**Macaca fascicularis CHMP7 (Charged multivesicular body protein 7)**

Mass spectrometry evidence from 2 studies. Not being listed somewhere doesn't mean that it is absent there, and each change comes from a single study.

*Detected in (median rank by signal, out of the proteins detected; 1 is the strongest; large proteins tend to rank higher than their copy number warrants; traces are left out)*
• liver  #2200 of 4300 (1 study)
• spinal cord  #3400 of 5200 (1 study)
• cerebral cortex  #3600 of 5300 (1 study)